## C4B63_8g2656c Putative 10 kDa heat shock protein, Trypanosoma cruzi

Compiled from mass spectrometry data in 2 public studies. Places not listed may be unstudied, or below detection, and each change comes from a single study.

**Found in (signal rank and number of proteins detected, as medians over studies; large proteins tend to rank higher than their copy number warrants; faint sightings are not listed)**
- trypomastigotes — no. 51 of 2300 (1 study)
- cultured cells (Trypanosoma cruzi with Rattus norvegicus) — no. 77 of 3100 (1 study)
- cultured cells — no. 93 of 3200 (1 study)

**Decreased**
- Trypanosoma cruzi Sylvio X10 metacyclic trypomastigotes purified from culture vs Trypanosoma cruzi Sylvio X10 epimastigotes from axenic culture; metacyclic trypomastigotes vs epimastigotes: 1.8× (n=4)
- Trypanosoma cruzi Sylvio X10 cell culture-derived trypomastigotes from infected H9-C2 cardiomyocyte cultures vs Trypanosoma cruzi Sylvio X10 epimastigotes from axenic culture; cell-derived trypomastigotes vs epimastigotes: 1.4× (n=4)